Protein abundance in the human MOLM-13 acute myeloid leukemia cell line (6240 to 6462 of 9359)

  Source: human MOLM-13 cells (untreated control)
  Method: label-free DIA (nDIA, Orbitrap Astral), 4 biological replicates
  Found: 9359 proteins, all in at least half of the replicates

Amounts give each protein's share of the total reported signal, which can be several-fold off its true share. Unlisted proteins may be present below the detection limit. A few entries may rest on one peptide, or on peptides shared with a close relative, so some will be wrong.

Rank,Gene,Description,Share (ppm),Seen in
6240,MCEMP1,Mast cell-expressed membrane protein 1,9.9,4/4
6241,DOP1A,Protein DOP1A,9.9,4/4
6242,KLF16,Krueppel-like factor 16,9.9,4/4
6243,ALAS1,"5-aminolevulinate synthase, non-specific, mitochondrial",9.9,4/4
6244,WDR73,Integrator complex assembly factor WDR73,9.9,4/4
6245,GPC1,Glypican-1,9.9,4/4
6246,BUB1,Mitotic checkpoint serine/threonine-protein kinase BUB1,9.9,4/4
6247,TSEN2,tRNA-splicing endonuclease subunit Sen2,9.8,4/4
6248,GPR179,Probable G-protein coupled receptor 179,9.8,4/4
6249,CRTC2,CREB-regulated transcription coactivator 2,9.8,4/4
6250,GATM,"Glycine amidinotransferase, mitochondrial",9.8,4/4
6251,CHKA,Choline kinase alpha,9.8,4/4
6252,DTL,Denticleless protein homolog,9.8,4/4
6253,TCF12,Transcription factor 12,9.8,4/4
6254,TMEM161A,Transmembrane protein 161A,9.8,4/4
6255,ING1,Inhibitor of growth protein 1,9.8,4/4
6256,ZCRB1,Zinc finger CCHC-type and RNA-binding motif-containing protein 1,9.8,4/4
6257,RLF,Zinc finger protein Rlf,9.8,4/4
6258,GGT5,Glutathione hydrolase 5 proenzyme,9.8,4/4
6259,PEDS1,Plasmanylethanolamine desaturase 1,9.8,4/4
6260,PPP1R12C,Protein phosphatase 1 regulatory subunit 12C,9.8,4/4
6261,DMGDH,"Dimethylglycine dehydrogenase, mitochondrial",9.8,3/4
6262,CASP10,Caspase-10,9.8,4/4
6263,ATP6V1C2,V-type proton ATPase subunit C 2,9.8,4/4
6264,RAP1GAP2,Rap1 GTPase-activating protein 2,9.8,4/4
6265,PARVB,Beta-parvin,9.8,4/4
6266,ING2,Inhibitor of growth protein 2,9.8,4/4
6267,SLC35A1,CMP-sialic acid transporter,9.8,4/4
6268,SERINC5,Serine incorporator 5,9.8,4/4
6269,CARD8,Caspase recruitment domain-containing protein 8,9.8,4/4
6270,RALGAPA1,Ral GTPase-activating protein subunit alpha-1,9.8,4/4
6271,CMTM4,CKLF-like MARVEL transmembrane domain-containing protein 4,9.8,4/4
6272,SEPTIN8,Septin-8,9.8,4/4
6273,ZFAND2B,AN1-type zinc finger protein 2B,9.8,4/4
6274,CTBS,Di-N-acetylchitobiase,9.8,4/4
6275,DDX12P,Putative ATP-dependent DNA helicase DDX12,9.8,4/4
6276,RUFY2,RUN and FYVE domain-containing protein 2,9.8,4/4
6277,MICAL3,[F-actin]-monooxygenase MICAL3,9.7,4/4
6278,TMUB2,Transmembrane and ubiquitin-like domain-containing protein 2,9.7,4/4
6279,DOT1L,"Histone-lysine N-methyltransferase, H3 lysine-79 specific",9.7,4/4
6280,RNF5,E3 ubiquitin-protein ligase RNF5,9.7,4/4
6281,WDTC1,WD and tetratricopeptide repeats protein 1,9.7,4/4
6282,KDM5B,Lysine-specific demethylase 5B,9.7,4/4
6283,TATDN3,Deoxyribonuclease TATDN3,9.7,4/4
6284,DNMBP,Dynamin-binding protein,9.7,4/4
6285,MYO19,Unconventional myosin-XIX,9.7,4/4
6286,AFG1L,AFG1-like ATPase,9.7,4/4
6287,DDR2,Discoidin domain-containing receptor 2,9.7,3/4
6288,GPN3,GPN-loop GTPase 3,9.7,4/4
6289,DENND1A,DENN domain-containing protein 1A,9.7,4/4
6290,TRIM11,E3 ubiquitin-protein ligase TRIM11,9.7,4/4
6291,R3HCC1,R3H and coiled-coil domain-containing protein 1,9.7,4/4
6292,KAT2A,Histone acetyltransferase KAT2A,9.7,4/4
6293,PRMT9,Protein arginine N-methyltransferase 9,9.7,4/4
6294,BTD,Biotinidase,9.6,4/4
6295,SERINC3,Serine incorporator 3,9.6,4/4
6296,TUBGCP6,Gamma-tubulin complex component 6,9.6,4/4
6297,GRAMD4,GRAM domain-containing protein 4,9.6,4/4
6298,PLPP5,Phospholipid phosphatase 5,9.6,4/4
6299,CYLD,Ubiquitin carboxyl-terminal hydrolase CYLD,9.6,4/4
6300,WASHC2C,WASH complex subunit 2C,9.6,4/4
6301,CREG1,Protein CREG1,9.6,4/4
6302,DHDDS,Dehydrodolichyl diphosphate synthase complex subunit DHDDS,9.6,4/4
6303,EAF1,ELL-associated factor 1,9.6,4/4
6304,KCNAB1,Voltage-gated potassium channel subunit beta-1,9.6,4/4
6305,LDB1,LIM domain-binding protein 1,9.6,4/4
6306,TJAP1,Tight junction-associated protein 1,9.6,4/4
6307,ZCCHC17,Zinc finger CCHC domain-containing protein 17,9.6,4/4
6308,MRM2,"rRNA methyltransferase 2, mitochondrial",9.6,4/4
6309,FBXO11,F-box only protein 11,9.6,4/4
6310,C19orf12,Protein C19orf12,9.6,4/4
6311,ZNRF2,E3 ubiquitin-protein ligase ZNRF2,9.6,4/4
6312,RFLNA,Refilin-A,9.6,4/4
6313,R3HDM1,R3H domain-containing protein 1,9.5,4/4
6314,ISG20L2,Interferon-stimulated 20 kDa exonuclease-like 2,9.5,4/4
6315,FOXJ3,Forkhead box protein J3,9.5,4/4
6316,AKR1C2,Aldo-keto reductase family 1 member C2,9.5,4/4
6317,USP1,Ubiquitin carboxyl-terminal hydrolase 1,9.5,4/4
6318,EAPP,E2F-associated phosphoprotein,9.5,4/4
6319,NFKBIA,NF-kappa-B inhibitor alpha,9.5,4/4
6320,CEP128,Centrosomal protein of 128 kDa,9.5,4/4
6321,TBCK,TBC domain-containing protein kinase-like protein,9.5,4/4
6322,FAM234A,Protein FAM234A,9.5,4/4
6323,MTX3,Metaxin-3,9.5,4/4
6324,KLHDC3,Kelch domain-containing protein 3,9.5,4/4
6325,FAM8A1,Protein FAM8A1,9.5,4/4
6326,ADGB,Androglobin,9.5,4/4
6327,INPP5B,"Type II inositol 1,4,5-trisphosphate 5-phosphatase",9.5,4/4
6328,SLC25A30,Kidney mitochondrial carrier protein 1,9.5,4/4
6329,PIP5K1C,Phosphatidylinositol 4-phosphate 5-kinase type-1 gamma,9.5,4/4
6330,MEX3D,RNA-binding protein MEX3D,9.5,4/4
6331,TFAP4,Transcription factor AP-4,9.5,4/4
6332,CDA,Cytidine deaminase,9.5,4/4
6333,LY75,Lymphocyte antigen 75,9.4,4/4
6334,PHYH,"Phytanoyl-CoA dioxygenase, peroxisomal",9.4,4/4
6335,LAMC1,Laminin subunit gamma-1,9.4,4/4
6336,NPC1L1,NPC1-like intracellular cholesterol transporter 1,9.4,4/4
6337,TIFAB,TRAF-interacting protein with FHA domain-containing protein B,9.4,4/4
6338,PITPNM1,Membrane-associated phosphatidylinositol transfer protein 1,9.4,4/4
6339,N4BP2,NEDD4-binding protein 2,9.4,4/4
6340,ITGAV,Integrin alpha-V,9.4,4/4
6341,OSBPL2,Oxysterol-binding protein-related protein 2,9.4,4/4
6342,TENT2,Poly(A) RNA polymerase GLD2,9.4,4/4
6343,NOL4L,Nucleolar protein 4-like,9.4,4/4
6344,CEL,Bile salt-activated lipase,9.4,4/4
6345,CLDND1,Claudin domain-containing protein 1,9.4,4/4
6346,ZAP70,Tyrosine-protein kinase ZAP-70,9.4,4/4
6347,DDX60L,Probable ATP-dependent RNA helicase DDX60-like,9.4,4/4
6348,POM121,Nuclear envelope pore membrane protein POM 121,9.4,4/4
6349,TBC1D7,TBC1 domain family member 7,9.4,4/4
6350,SGO2,Shugoshin 2,9.4,4/4
6351,ALKBH7,"Alpha-ketoglutarate-dependent dioxygenase alkB homolog 7, mitochondrial",9.4,4/4
6352,ANAPC15,Anaphase-promoting complex subunit 15,9.4,4/4
6353,RBFA,"Putative ribosome-binding factor A, mitochondrial",9.3,4/4
6354,FYB1,FYN-binding protein 1,9.3,4/4
6355,PCMTD1,Protein-L-isoaspartate O-methyltransferase domain-containing protein 1,9.3,4/4
6356,IL1RN,Interleukin-1 receptor antagonist protein,9.3,4/4
6357,RFXAP,Regulatory factor X-associated protein,9.3,4/4
6358,LAIR1,Leukocyte-associated immunoglobulin-like receptor 1,9.3,4/4
6359,PANX1,Pannexin-1,9.3,4/4
6360,TMEM50A,Transmembrane protein 50A,9.3,4/4
6361,NCOA7,Nuclear receptor coactivator 7,9.3,4/4
6362,SLC25A46,Mitochondrial outer membrane protein SLC25A46,9.3,4/4
6363,TLK1,Serine/threonine-protein kinase tousled-like 1,9.3,4/4
6364,TPRN,Taperin,9.3,4/4
6365,IGFLR1,IGF-like family receptor 1,9.3,4/4
6366,PHF20L1,PHD finger protein 20-like protein 1,9.3,4/4
6367,MBTD1,MBT domain-containing protein 1,9.3,4/4
6368,KCMF1,E3 ubiquitin-protein ligase KCMF1,9.3,4/4
6369,NPAT,Protein NPAT,9.3,4/4
6370,LIMD2,LIM domain-containing protein 2,9.2,4/4
6371,PLXNA1,Plexin-A1,9.2,4/4
6372,RFX5,DNA-binding protein RFX5,9.2,4/4
6373,THAP12,52 kDa repressor of the inhibitor of the protein kinase,9.2,4/4
6374,BRCA2,Breast cancer type 2 susceptibility protein,9.2,4/4
6375,PMS2P11,Putative postmeiotic segregation increased 2-like protein 11,9.2,4/4
6376,SLC26A6,Solute carrier family 26 member 6,9.2,4/4
6377,CENPE,Centromere-associated protein E,9.2,4/4
6378,ARID4A,AT-rich interactive domain-containing protein 4A,9.2,4/4
6379,ZHX1,Zinc fingers and homeoboxes protein 1,9.2,4/4
6380,ATG2B,Autophagy-related protein 2 homolog B,9.2,4/4
6381,NCF2,Neutrophil cytosol factor 2,9.2,4/4
6382,SLC37A4,Glucose-6-phosphate exchanger SLC37A4,9.2,4/4
6383,ZFYVE16,Zinc finger FYVE domain-containing protein 16,9.2,4/4
6384,COMMD6,COMM domain-containing protein 6,9.2,4/4
6385,CAPN15,Calpain-15,9.2,4/4
6386,AFF1,AF4/FMR2 family member 1,9.2,4/4
6387,TLL2,Tolloid-like protein 2,9.2,4/4
6388,HSCB,Iron-sulfur cluster co-chaperone protein HscB,9.2,4/4
6389,COLGALT2,Procollagen galactosyltransferase 2,9.2,4/4
6390,USF2,Upstream stimulatory factor 2,9.2,4/4
6391,ALG12,"Dol-P-Man:Man(7)GlcNAc(2)-PP-Dol alpha-1,6-mannosyltransferase",9.2,4/4
6392,MYH11,Myosin-11,9.2,4/4
6393,DYRK1A,Dual specificity tyrosine-phosphorylation-regulated kinase 1A,9.2,4/4
6394,CKAP2L,Cytoskeleton-associated protein 2-like,9.2,4/4
6395,CCDC61,Centrosomal protein CCDC61,9.2,4/4
6396,CCDC127,Coiled-coil domain-containing protein 127,9.2,4/4
6397,MPV17,Mitochondrial inner membrane protein Mpv17,9.2,4/4
6398,ESRRA,Steroid hormone receptor ERR1,9.2,4/4
6399,KIF1A,Kinesin-like protein KIF1A,9.1,4/4
6400,DVL1,Segment polarity protein dishevelled homolog DVL-1,9.1,4/4
6401,ENGASE,Cytosolic endo-beta-N-acetylglucosaminidase,9.1,4/4
6402,TMEM63B,Mechanosensitive cation channel TMEM63B,9.1,4/4
6403,ALDH1A3,Retinaldehyde dehydrogenase 3,9.1,4/4
6404,ZNF644,Zinc finger protein 644,9.1,4/4
6405,CDK10,Cyclin-dependent kinase 10,9.1,4/4
6406,NHEJ1,Non-homologous end-joining factor 1,9.1,4/4
6407,PHAF1,Phagosome assembly factor 1,9.1,4/4
6408,CMPK2,"UMP-CMP kinase 2, mitochondrial",9.1,4/4
6409,CABLES1,CDK5 and ABL1 enzyme substrate 1,9.1,4/4
6410,RBM45,RNA-binding protein 45,9.1,4/4
6411,AP5M1,AP-5 complex subunit mu-1,9.1,4/4
6412,GOLGA8R,Golgin subfamily A member 8R,9.1,4/4
6413,CCDC71L,Coiled-coil domain-containing protein 71L,9.1,4/4
6414,PLCL2,Inactive phospholipase C-like protein 2,9.1,4/4
6415,PPM1L,Protein phosphatase 1L,9.1,4/4
6416,PI4K2B,Phosphatidylinositol 4-kinase type 2-beta,9.1,4/4
6417,RRN3,RNA polymerase I-specific transcription initiation factor RRN3,9.1,4/4
6418,SPHK2,Sphingosine kinase 2,9.1,4/4
6419,XYLB,Xylulose kinase,9,4/4
6420,NCKAP1L,Nck-associated protein 1-like,9,4/4
6421,XRCC3,DNA repair protein XRCC3,9,4/4
6422,KLF13,Krueppel-like factor 13,9,4/4
6423,ZMYND11,Zinc finger MYND domain-containing protein 11,9,4/4
6424,SFXN2,Sideroflexin-2,9,4/4
6425,FBXW11,F-box/WD repeat-containing protein 11,9,4/4
6426,FBXL20,F-box/LRR-repeat protein 20,9,4/4
6427,IFT57,Intraflagellar transport protein 57 homolog,9,4/4
6428,SNX16,Sorting nexin-16,9,4/4
6429,WDCP,WD repeat and coiled-coil-containing protein,9,4/4
6430,STK17A,Serine/threonine-protein kinase 17A,9,4/4
6431,USP20,Ubiquitin carboxyl-terminal hydrolase 20,9,4/4
6432,MED21,Mediator of RNA polymerase II transcription subunit 21,9,4/4
6433,TRPC4AP,Short transient receptor potential channel 4-associated protein,9,4/4
6434,ITFG1,T-cell immunomodulatory protein,8.9,4/4
6435,RAB3A,Ras-related protein Rab-3A,8.9,4/4
6436,FRMD8,FERM domain-containing protein 8,8.9,4/4
6437,BLOC1S6,Biogenesis of lysosome-related organelles complex 1 subunit 6,8.9,4/4
6438,ANXA2R,Annexin-2 receptor,8.9,4/4
6439,PRAM1,PML-RARA-regulated adapter molecule 1,8.9,4/4
6440,SLC16A7,Monocarboxylate transporter 2,8.9,4/4
6441,SMIM11,Small integral membrane protein 11,8.9,4/4
6442,SDC2,Syndecan-2,8.9,4/4
6443,CEP290,Centrosomal protein of 290 kDa,8.9,4/4
6444,AGRN,Agrin,8.9,4/4
6445,VKORC1,Vitamin K epoxide reductase complex subunit 1,8.9,4/4
6446,SNAPC1,snRNA-activating protein complex subunit 1,8.9,4/4
6447,EPN2,Epsin-2,8.9,4/4
6448,ARSA,Arylsulfatase A,8.9,4/4
6449,FKBP7,Peptidyl-prolyl cis-trans isomerase FKBP7,8.9,4/4
6450,WDFY3,WD repeat and FYVE domain-containing protein 3,8.9,4/4
6451,FES,Tyrosine-protein kinase Fes/Fps,8.9,4/4
6452,KDM4A,Lysine-specific demethylase 4A,8.9,4/4
6453,PXMP4,Peroxisomal membrane protein 4,8.9,4/4
6454,NEXN,Nexilin,8.9,4/4
6455,VAV3,Guanine nucleotide exchange factor VAV3,8.9,4/4
6456,GET1,Guided entry of tail-anchored proteins factor 1,8.9,4/4
6457,FUT4,"Alpha-(1,3)-fucosyltransferase 4",8.8,4/4
6458,PGAP6,Post-GPI attachment to proteins factor 6,8.8,4/4
6459,TMEM87B,Transmembrane protein 87B,8.8,4/4
6460,MED7,Mediator of RNA polymerase II transcription subunit 7,8.8,4/4
6461,TMEM35B,Transmembrane protein 35B,8.8,4/4
6462,RELCH,RAB11-binding protein RELCH,8.8,4/4